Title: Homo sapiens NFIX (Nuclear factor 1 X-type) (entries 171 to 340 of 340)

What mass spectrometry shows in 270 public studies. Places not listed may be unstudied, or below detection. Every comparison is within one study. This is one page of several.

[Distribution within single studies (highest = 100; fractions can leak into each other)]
* KYSE-270 cells 100, COR-L24 cells 29
* stromal vascular fraction 100, white adipose tissue 53, adipocytes 44
* SW1990 cells 100, MIA PaCa-2 cells 46, Panc 10.05 cells 26, AsPC-1 cells 21, down to HPAC cells 2
* GIN31 cells 100, GIN8 cells 66, GIN28 cells 56, astrocytes 27
* GIN31 cells membranes 100, GIN28 cells membranes 43, GIN8 cells membranes 43, astrocytes membranes 36
* MOLM-16 cells 100, K562 cells 60, NOMO-1 cells 49

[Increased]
* human 22Rv1 prostate cancer cells vs human RWPE-1 benign prostate epithelial cells; 22Rv1 prostate cancer cells vs benign RWPE-1 cells, both in MEM: 2× (n=3)
* human 22Rv1 prostate cancer cells expressing CRISPRi; PTGES3 CRISPRi knockdown vs control sgRNA: 2× (n=3)
* human ASC/TERT1 adipose-derived mesenchymal stem cells carrying an empty vector; osteogenic induction for 14 days vs growth medium (day 0), mock control cells: 1.5× (n=3)
* human ASC/TERT1 adipose-derived mesenchymal stem cells carrying a control shRNA vector; osteogenic induction for 14 days vs growth medium (day 0), control shRNA cells: 2.2× (n=3)
* cultured human brain endothelial cells; interferon gamma vs untreated: 2.4× (n=3)
* human BT-549 breast cancer cells vs human MCF-10A breast epithelial cells; BT-549 triple-negative breast cancer cells vs non-tumorigenic MCF-10A cells: 2.1× (n=9)
* human Calu-3 lung adenocarcinoma cells; ancestral SARS-CoV-2 (7 days) vs UV-inactivated ancestral virus: 1.5× (n=3)
* human Calu-3 lung adenocarcinoma cells; ancestral SARS-CoV-2 (7 days) vs not infected: 1.6× (n=3)
* human Calu-3 lung adenocarcinoma cells; alpha variant SARS-CoV-2 (7 days) vs not infected: 1.5× (n=3)
* 10-week cortical organoids differentiated from human induced pluripotent stem cells vs human induced pluripotent stem cells (UCLiOO017-A-1 line); cortical organoids (IDMA medium) vs undifferentiated iPSCs: quantified only in IDMA organoid (n=3)
* human K029A melanoma cells; chronic BRAF-inhibitor resistant vs parental, both DMSO-treated: 2× (n=3)
* immortalized human KM155C25 skeletal muscle satellite cells; differentiation day 1 (24 h) vs proliferating myoblasts (day -1): 2.2× (n=3)
* immortalized human KM155C25 skeletal muscle satellite cells; differentiation day 2 (48 h) vs proliferating myoblasts (day -1): 2.3× (n=3)
* immortalized human KM155C25 skeletal muscle satellite cells; differentiation day 3 (72 h) vs proliferating myoblasts (day -1): 2.1× (n=3)
* immortalized human KM155C25 skeletal muscle satellite cells; differentiation day 4 (96 h) vs proliferating myoblasts (day -1): 2.2× (n=3)
* human LNCaP prostate cancer cells vs human RWPE-1 benign prostate epithelial cells; LNCaP prostate cancer cells vs benign RWPE-1 cells, both in MEM: 2.3× (n=3)
* human MCF7 breast cancer cells; long-term estrogen-deprived (LTED) vs parental, both serum-starved and unstimulated: 2.7× (n=3)
* human MCF7 breast cancer cells; tamoxifen-resistant (TAMR) vs parental, both serum-starved and unstimulated: 13× (n=3)
* human MCF7 breast cancer cells; tamoxifen-resistant (TAMR) cells with 4-hydroxytamoxifen vs parental cells in normal medium: quantified only in TAMR (n=3)
* human MDA-MB-231 triple-negative breast cancer cells; cisplatin-resistant vs cisplatin-sensitive: 1.9× (n=3)
* human NB1 neuroblastoma cells; ALKAL2 with lorlatinib vs ALKAL2 alone, 24 h: 1.5× (n=2)
* human NCI-H1944 lung adenocarcinoma cells; IFN-γ (48 h) vs no IFN-γ, both with negative control siRNA: 1.7× (n=3)
* human NCI-H1944 lung adenocarcinoma cells; IFN-γ (24 h) vs no IFN-γ, both with PTP4A1 siRNA: 1.4× (n=3)
* human NCI-H1944 lung adenocarcinoma cells; IFN-γ (48 h) vs no IFN-γ, both with PTP4A1 siRNA: 1.9× (n=3)
* hSYN1::dTomato-positive cells FACS-sorted from telencephalic organoids grown from human H9 dual reporter stem cells; day 120 vs day 40 in hSYN1::dTomato+ neurons: 3× (n=3)
* human PC3 prostate cancer cells vs human RWPE-1 benign prostate epithelial cells; PC3 prostate cancer cells vs benign RWPE-1 cells, both in MEM: 1.5× (n=3)
* human ReNcell neural stem cells differentiated into neurons; day 3 vs day 0 of neuronal induction, 2D culture: 2× (n=2)
* human ReNcell neural stem cells differentiated into neurons; day 8 vs day 0 of neuronal induction, 2D culture: 2× (n=2)
* human ReNcell neural stem cells differentiated into neurons; day 3 vs day 0 of neuronal induction, 3D culture: 1.7× (n=2)
* human ReNcell neural stem cells differentiated into neurons; day 8 vs day 0 of neuronal induction, 3D culture: 1.8× (n=2)
* human ReNcell neural stem cells differentiated into neurons; day 18 vs day 0 of neuronal induction, 3D culture: 1.8× (n=2)
* human SH-SY5Y neuroblastoma cells; differentiated vs undifferentiated, wild type: 4.5× (n=3)
* human SW620 colorectal adenocarcinoma cells vs human SW480 colorectal adenocarcinoma cells; SW620 vs SW480 cells: 1.7× (n=3)
* intact dorsal forebrain-enriched telencephalic organoids grown from human H9 embryonic stem cells; day 60 vs day 40: 1.6× (n=3)
* intact dorsal forebrain-enriched telencephalic organoids grown from human H9 embryonic stem cells; day 90 vs day 60: 1.4× (n=3)
* laser-microdissected grey matter of temporal cortex from human post-mortem brain; semantic dementia vs non-demented controls: 1.7× (n=22)
* human WaGa Merkel cell carcinoma cells; TA shRNA knockdown vs no knockdown, both with doxycycline for 9 days: 1.6× (n=3)

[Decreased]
* human A375 melanoma cells; CR-1-31-B (10 nM, 36 h) vs DMSO: 1.9× (n=4)
* BRAF-inhibitor-resistant human A375R melanoma cells selected with PLX4032; CR-1-31-B (10 nM, 36 h) vs DMSO: 1.5× (n=4)
* chromatin fraction of human BLaER1 cells; 24 h after induction vs uninduced, both DMSO vehicle: 1.9× (n=3)
* surgically resected breast tissue from patients with triple-negative breast cancer; triple-negative breast tumor vs matched adjacent non-tumor tissue: 1.9× (n=9)
* cultured human cells; covalent PIN1 inhibitor CL41 vs DMSO: 1.6× (n=2)
* cultured human cells; covalent PIN1 inhibitor CL71 vs DMSO: 1.3× (n=2)
* pan-cytokeratin-positive keratinocytes laser-microdissected from FFPE skin biopsies of people; toxic epidermal necrolysis vs healthy skin: 2.6× (n=5)
* human gingival fibroblasts cultured in vitro; HSV-1 infection 36 h vs 0 h: 1.7× (n=3)
* human gingival fibroblasts cultured in vitro; HSV-1 infection 48 h vs 0 h: 1.9× (n=3)
* human gingival fibroblasts cultured in vitro; HSV-1 infection 72 h vs 0 h: 2.4× (n=3)
* patient-derived GNS166 glioma stem cells cultured as adherent neural stem cell cultures; 5 µM FRB44 vs untreated: 1.6× (n=4)
* patient-derived GNS166 glioma stem cells cultured as adherent neural stem cell cultures; 5 µM FRB56 vs untreated: 1.9× (n=4)
* human GSC456 glioblastoma stem cells; YRDC knockdown vs control knockdown, both in high threonine medium: 1.3× (n=4)
* human HEK293 Flp-In T-REx cells with tetracycline-induced KRAS-APEX2 fusion; KRAS G12D vs wild-type KRAS expression: 2× (n=3)
* human HEK293 Flp-In T-REx cells with tetracycline-induced KRAS-APEX2 fusion; KRAS G13D vs wild-type KRAS expression: 1.7× (n=3)
* human HEK293T cells; chronic heat stress 39 °C for 4 days vs 37 °C, Hsp90α knockout: 2.1× (n=3)
* human HEK293T cells; chronic heat stress 39 °C for 1 day vs 37 °C, Hsp90β knockout: 1.5× (n=3)
* human HEK293T cells; chronic heat stress 39 °C for 4 days vs 37 °C, Hsp90β knockout: 1.6× (n=3)
* human HEK293T cells; MG132 vs DMSO in cysteine-free medium: 1.7× (n=4)
* human HFF-1 foreskin fibroblasts; HCMV infection (48 h) vs mock, in wild-type cells: 2.5× (n=4)
* human HFF-1 foreskin fibroblasts; HCMV infection (72 h) vs mock, in wild-type cells: 3.1× (n=4)
* human HFF-1 foreskin fibroblasts; HCMV infection (72 h) vs mock, in ZAP knockout cells: 1.8× (n=4)
* human Hs578T breast cancer cells; CD44 siRNA knockdown vs control: 1.8× (n=3)
* human Huh7 cells; 10 µM DUBTAC A1 (48 h) vs DMSO: 1.6× (n=3)
* proliferative early-passage human IMR90 lung fibroblasts; Inflachromene (5 days) vs untreated: 1.8× (n=3)
* proliferative early-passage human IMR90 lung fibroblasts; DMAG-17 (3 days) vs untreated: 2.5× (n=3)
* human induced pluripotent stem cells 201B7 vs human dermal fibroblasts HDF1388 in culture; iPSC 201B7 vs parental dermal fibroblasts: quantified only in Fibroblasts (n=3)
* laser-microdissected inner epidermis (excluding stratum corneum) of human skin biopsies; lesional vs non-lesional skin of psoriasis patients: 1.6× (n=8)
* human JMSU1 bladder cancer cells; erdafitinib-resistant vs parental: 1.6× (n=3)
* human LNCaP cells grown in charcoal-stripped serum medium; 10 nM R1881 vs ethanol vehicle: 2.7× (n=3)
* human MCF-7 breast cancer cells; FGF4 (24 h) vs control: 1.6× (n=3)
* human MDA-MB-231 breast cancer cells; CD44 siRNA knockdown vs control: 1.4× (n=3)
* human MDA-MB-231 breast cancer cells; palbociclib (7 days) vs DMSO, in serum-containing medium: 1.5× (n=2)
* human MDA-MB-231 breast cancer cells; palbociclib (7 days) vs DMSO, serum-free medium for the last 24 h: 1.4× (n=3)
* human MDA-MB-231 breast cancer cells vs human MCF-10A breast epithelial cells; MDA-MB-231 triple-negative breast cancer cells vs non-tumorigenic MCF-10A cells: 3.4× (n=9)
* human MDA-MB-468 breast cancer cells; CD44 siRNA knockdown vs control: 1.5× (n=3)
* primary human myotubes differentiated in culture from skeletal muscle myoblasts in serum-free medium; IGF1 supplementation vs none, day 1 of differentiation: 1.6× (n=4)
* primary human myotubes differentiated in culture from skeletal muscle myoblasts in serum-free medium; IGF1 supplementation vs none, day 3 of differentiation: 1.6× (n=4)
* human PaTu-8902 pancreatic cancer cells; 5 uM brequinar (7 days) vs DMSO: 1.3× (n=3)
* human induced pluripotent stem cell-derived retinal pigment epithelium monolayers; 12 h after enzymatic dissociation vs undissociated monolayer: 1.4× (n=3)
* human induced pluripotent stem cell-derived retinal pigment epithelium monolayers; 48 h after enzymatic dissociation vs undissociated monolayer: 1.5× (n=3)
* human RPE1 cells arrested in G1 with palbociclib; palbociclib 6 days vs 2 days: 1.8× (n=3)
* human RPE1 cells arrested in G1 with palbociclib; palbociclib alone (enlarged) vs palbociclib plus Torin1 for 6 days: 2.5× (n=3)
* human RPE1 cells arrested in G1 with palbociclib; enlarged cells vs contact-inhibited cells, both in palbociclib for 6 days: 2× (n=3)
* in vitro differentiated human SGBS adipocytes; 10 µM TBBPA vs DMSO (8 days): 1.8× (n=4)
* in vitro differentiated human SGBS adipocytes; 10 µM TBBPS vs DMSO (8 days): 1.6× (n=4)
* full-thickness skin biopsies from leg wounds of healthy older adults; 2 days after wounding vs 1 day after wounding: 1.6× (n=14)
* full-thickness skin biopsies from leg wounds of healthy older adults; 7 days after wounding vs 1 day after wounding: 2.4× (n=14)
* human SK-N-BE2 neuroblastoma cells; VZV infection (48 h) vs uninfected: 1.6× (n=12)
* human SKOV3 ovarian cancer cells; PIK3R2 siRNA vs nonspecific siRNA: 1.7× (n=3)
* human U251 glioblastoma cells carrying doxycycline-inducible shRNA; DYRK1A knockdown (doxycycline 72 h) vs same cells without doxycycline: 1.5× (n=3)
* human U251 glioblastoma cells under continuous temozolomide treatment; temozolomide for 21 days vs untreated: 1.6× (n=5)
* chromatin fraction of human U2OS cells; H2O2 (20 min) vs untreated: 2× (n=4)
* chromatin fraction of human U2OS cells; H2O2 (60 min) vs untreated: 2× (n=4)
* human UM-Chor1 chordoma cells expressing Cas9; TBXT-inhibiting DARPin D4 vs control DARPin E3_5, both with non-targeting sgRNA: 1.7× (n=3)
* human UM-Chor1 chordoma cells expressing Cas9; TBXT-inhibiting DARPin D4 vs control DARPin E3_5, both with IGFBP3 knockout: 1.7× (n=3)
* human WI-38 fibroblast cells; aging vs control: 1.8×

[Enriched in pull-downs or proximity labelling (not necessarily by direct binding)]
* RIME pull-downs from human 42D enzalutamide-resistant prostate cancer cells; ARNTL pull-down vs IgG, enzalutamide-resistant 42D cells: 3.7× (n=4)
* streptavidin pull-downs of biotinylated proteins from human A375 melanoma cells expressing miniTurbo-tagged SOX10 vs streptavidin pull-downs of biotinylated proteins from human A375 melanoma cells expressing nuclear-localized miniTurbo; N-terminal miniTurbo-SOX10 pull-down vs NLS-miniTurbo control: 7.6× (n=3)
* RNA pull-downs from nuclear extract of human cultured cells; modified AMANZI A RNA pull-down vs sense control RNA pull-down: 3× (n=3)
* RNA pull-downs from nuclear extract of human cultured cells; unmodified AMANZI A RNA pull-down vs sense control RNA pull-down: 3.8× (n=3)
* streptavidin bead pull-downs from lysates of differentiated human KM571 muscle cells; LNA phosphorothioate SSO pull-down vs beads alone: quantified only in LNA SSO (n=3)
* streptavidin bead pull-downs from lysates of differentiated human KM571 muscle cells; 2'MOE phosphorothioate SSO pull-down vs beads alone: quantified only in 2'MOE SSO (n=3)
* streptavidin bead pull-downs from lysates of differentiated human KM571 muscle cells; tcDNA phosphorothioate SSO pull-down vs beads alone: quantified only in tcDNA SSO (n=3)
* streptavidin bead pull-downs from lysates of differentiated human KM571 muscle cells; tcDNA TSB-C1 pull-down vs beads alone: quantified only in tcDNA TSB-C1 (n=3)
* streptavidin bead pull-downs from lysates of differentiated human KM571 muscle cells; tcDNA TSB-T3 pull-down vs beads alone: quantified only in tcDNA TSB-T3 (n=3)
* anti-RING1B pull-downs from human fibroblasts vs anti-IgG pull-downs from human fibroblasts; RING1B pull-down vs IgG control, quiescent cells: 6.3× (n=3)
* APEX proximity-labelling streptavidin pull-downs from human HEK293 cells expressing mu-opioid receptor; EYA4-APEX vs cytosolic APEX: 11× (n=3)
* pull-downs with recombinant AMP-Rlig1 from lysates of human HEK293 Rlig1-knockout cells vs pull-downs with beads alone from lysates of human HEK293 Rlig1-knockout cells; AMP-Rlig1 pull-down vs bead control, unstressed cells: quantified only in AMP-Rlig1 (n=3)
* pull-downs with recombinant K57A-Rlig1 from lysates of human HEK293 Rlig1-knockout cells vs pull-downs with beads alone from lysates of human HEK293 Rlig1-knockout cells; K57A-Rlig1 pull-down vs bead control, unstressed cells: quantified only in K57A-Rlig1 (n=3)
* pull-downs with recombinant AMP-Rlig1 from lysates of human HEK293 Rlig1-knockout cells vs pull-downs with beads alone from lysates of human HEK293 Rlig1-knockout cells; AMP-Rlig1 pull-down vs bead control, menadione-treated cells: quantified only in AMP-Rlig1 (n=3)
* pull-downs with recombinant K57A-Rlig1 from lysates of human HEK293 Rlig1-knockout cells vs pull-downs with beads alone from lysates of human HEK293 Rlig1-knockout cells; K57A-Rlig1 pull-down vs bead control, menadione-treated cells: quantified only in K57A-Rlig1 (n=3)
* streptavidin pull-downs of biotinylated proteins from human HEK293T cells expressing miniTurbo fusions; MAFG miniTurbo pull-down (DMSO) vs NLS-miniTurbo control: quantified only in MAFG DMSO (n=2)
* streptavidin pull-downs of biotinylated proteins from human HEK293T cells expressing miniTurbo fusions; ZNF746 miniTurbo pull-down (DMSO) vs NLS-miniTurbo control: quantified only in ZNF746 DMSO (n=3)
* RIME pull-downs from human LNCaP prostate cancer cells; ARNTL pull-down vs IgG, cells in FBS: 2.8× (n=4)
* RIME pull-downs from human LNCaP prostate cancer cells; ARNTL pull-down vs IgG, cells treated with enzalutamide for 48 h: 2.9× (n=4)
* streptavidin pull-downs of BioID fusions from human LNCaP cells; FOXA1-BioID vs GFP-BioID: 3.7× (n=3)
* streptavidin pull-downs of biotinylated proteins from human MRC-5/hTERT lung fibroblasts expressing TurboID fusions; IFNAR2-TurboID vs Lyn11-GFP-TurboID, no IFN-α2: quantified only in IFNAR2 0 min (n=3)
* streptavidin pull-downs of biotinylated proteins from human MRC-5/hTERT lung fibroblasts expressing TurboID fusions; IFNAR2-TurboID vs Lyn11-GFP-TurboID, both with IFN-α2 for 20 min: quantified only in IFNAR2 20 min (n=3)
* streptavidin pull-downs of biotinylated proteins from human MRC-5/hTERT lung fibroblasts expressing TurboID fusions; IFNAR2-TurboID vs Lyn11-GFP-TurboID, both with IFN-α2 for 60 min: quantified only in IFNAR2 60 min (n=3)
* streptavidin pull-downs of biotinylated proteins from human MRC-5/hTERT lung fibroblasts expressing TurboID fusions; IRF9-TurboID vs TurboID-GFP, both with IFN-α2 for 20 min: 7.2× (n=3); this study has 4 more such comparisons
* human NCI-H69 small cell lung cancer cells; EZH2 ProtA-TurboID vs IgG control, after DMSO: 2.2× (n=3)
* anti-EdU/streptavidin pull-downs of repaired chromatin from hTert-immortalised human skin fibroblasts; UVC-irradiated EdU-labelled vs non-irradiated EdU-labelled: 3.3× (n=3)
* anti-EdU/streptavidin pull-downs of repaired chromatin from hTert-immortalised human skin fibroblasts; UVC-irradiated EdU-labelled vs UVC-irradiated unlabelled: 3.3× (n=3)
* streptavidin pull-downs from human U2OS cells expressing myc-BirA* constructs; myc-BirA*-TLE3 proximity labelling vs myc-BirA* alone: quantified only in TLE3 bait (n=2)
* streptavidin pull-downs from human U2OS Flp-In T-REx cells expressing TurboID fusions, induced with tetracycline for 24 h; TurboID-Δ133p53α pull-down vs TurboID alone: quantified only in Δ133p53α (n=3)
* RIME chromatin pull-downs from human VCaP cells; SUMO2/3 pull-down vs IgG control pull-down, vehicle-treated: 37× (n=3)
* RIME chromatin pull-downs from human VCaP cells; AR pull-down vs normal rabbit serum control pull-down, both with DHT for 2 h: quantified only in AR DMSO DHT (n=3)
* streptavidin pull-downs of biotinylated proteins from human WM164 melanoma cells expressing TurboID; TurboID-MAFG proximity labeling vs TurboID-NLS control: 6.6× (n=3)

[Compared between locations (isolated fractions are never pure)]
* Homo sapiens; primary adipocytes vs stromal vascular fraction: 2.1× lower (n=7)
* laser-microdissected epithelial cells from human fallopian tube lesions and high-grade serous carcinoma; FOXJ1-positive vs FOXJ1-negative epithelium: 1.7× lower (n=25)
* Homo sapiens; fibroblast-like synoviocytes vs mesenchymal stromal cells: 2.2× higher (n=5)
* Homo sapiens; whole adipose tissue vs stromal vascular fraction: 1.7× lower (n=7)

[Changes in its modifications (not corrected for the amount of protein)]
* S250 phosphorylation (Q14938): human cardiac myocytes (HCM) in culture; 10% serum (10 min) vs untreated: 220× higher (n=4)
* S265 phosphorylation (Q14938): human BL-2 Burkitt lymphoma cells; 30 min anti-IgM stimulation vs unstimulated, both with DMSO solvent: 1.9× higher (n=2)
* S265 phosphorylation (Q14938): human cardiac myocytes (HCM) in culture; 10% serum (10 min) vs untreated: 2.1× higher (n=4)
* S265 phosphorylation (Q14938): human DLD-1 cells; 10% serum (10 min) vs untreated: 5.2× higher (n=4)
* S265 phosphorylation (Q14938): human HaCaT cells; 10% serum (10 min) vs untreated: 54× higher (n=4)
* S265 phosphorylation (Q14938): human HepG2 cells; 10% serum (10 min) vs untreated: 2.9× higher (n=4)
* S265 phosphorylation (Q14938): human MIA PaCa-2 cells; 10% serum (10 min) vs untreated: 2.2× higher (n=4)
* S265 phosphorylation (Q14938): human ML-1 cells; 10% serum (10 min) vs untreated: 2.4× higher (n=4)
* S265 phosphorylation (Q14938): human PANC-1 pancreatic carcinoma cells; vvDD-IL2 vaccinia virus infection vs mock: 1.5× higher (n=4)
* S268 phosphorylation (Q14938): human RPE-1 retinal pigment epithelial cells; DYRK1A(WT)-SFB overexpression vs parental: 2× higher (n=4)
* S268 phosphorylation (Q14938): human RPE-1 retinal pigment epithelial cells; kinase-dead DYRK1A(K188R)-SFB vs wild-type DYRK1A-SFB overexpression: 2.3× lower (n=4)
* S268 phosphorylation (Q14938): differentiated human SGBS adipocytes at day 12; 2 µM rosiglitazone vs solvent control: 1.6× higher (n=4)
* S268 phosphorylation (Q14938): human WM239a melanoma cells stably expressing BRAF V600E; trametinib (1 µM, 2 h) vs DMSO: 2.2× higher (n=4)
* S280 phosphorylation (Q14938): human H1975 lung adenocarcinoma cells; osimertinib-resistant AZR3 vs sensitive parental, both treated with 50 nM osimertinib for 1 h: 2.1× lower (n=3)
* S280 phosphorylation (Q14938): human H1975 lung adenocarcinoma cells; osimertinib-resistant AZR4 vs sensitive parental, both treated with 50 nM osimertinib for 1 h: 1.9× lower (n=3)
* S280 phosphorylation (Q14938): human pancreatic ductal adenocarcinoma cells; copanlisib (24 h) vs vehicle control (24 h): 1.6× higher (n=3)
* S280 phosphorylation (Q14938): human RPE1 epithelial cells; DYRK1B-SFB overexpression (doxycycline, 36 h) vs DYRK1B control line: 1.7× higher (n=2)
* S280 phosphorylation (Q14938): human RPE-1 retinal pigment epithelial cells; DYRK1A(WT)-SFB overexpression vs parental: 1.4× higher (n=4)
* S280 phosphorylation (Q14938): human RPE-1 retinal pigment epithelial cells; kinase-dead DYRK1A(K188R)-SFB vs wild-type DYRK1A-SFB overexpression: 1.7× lower (n=4)
* S280 phosphorylation (Q14938): differentiated human SGBS adipocytes at day 12; 2 µM rosiglitazone vs solvent control: 1.7× lower (n=4)
* S288 phosphorylation (Q14938): human retinal pigment epithelial cells; USP7 inhibitor (2 h) vs untreated: 1.4× higher (n=3)
* S288 phosphorylation (Q14938): human retinal pigment epithelial cells; USP7 inhibitor (4 h) vs untreated: 1.4× higher (n=2)
* S288 phosphorylation (Q14938): human RPE-1 retinal pigment epithelial cells; kinase-dead DYRK1A(K188R)-SFB vs wild-type DYRK1A-SFB overexpression: 1.8× lower (n=4)
* S301 phosphorylation (Q14938): differentiated human SGBS adipocytes at day 12; 2 µM rosiglitazone vs solvent control: 1.8× lower (n=4)
* S301 phosphorylation (Q14938): differentiated human SGBS adipocytes at day 12 vs human SGBS preadipocytes; differentiated adipocytes (solvent) vs preadipocytes: 2.7× higher (n=4)
* S322 phosphorylation (Q14938): human cardiac myocytes (HCM) in culture; 10% serum (10 min) vs untreated: 7.7× higher (n=4)
* S322 phosphorylation (Q14938): human U251 glioblastoma cells; 10 µM ALGERNON (72 h) vs untreated: 1.6× higher (n=4)
* S361 phosphorylation (Q14938): human ML-1 cells; 10% serum (10 min) vs untreated: 2.3× lower (n=4)
* S361 phosphorylation (Q14938): human pancreatic islets from an organ donor; GLP-1 (100 nM) vs buffer with 10 mM glucose: 4.5× lower (n=4)
* S466 phosphorylation (Q14938): human cardiac myocytes (HCM) in culture; 10% serum (10 min) vs untreated: 4.6× higher (n=4)
* S466 phosphorylation (Q14938): human MIA PaCa-2 cells; 10% serum (10 min) vs untreated: 5× higher (n=4)
* T267 phosphorylation (Q14938): human MIA PaCa-2 pancreatic cancer cells; MRTX1257 (24 h) vs DMSO: 1.3× lower (n=4)
* Y383 phosphorylation (Q14938): human cardiac myocytes (HCM) in culture; 10% serum (10 min) vs untreated: 4.8× higher (n=4)
* Y383 phosphorylation (Q14938): human MIA PaCa-2 cells; 10% serum (10 min) vs untreated: 11× higher (n=4)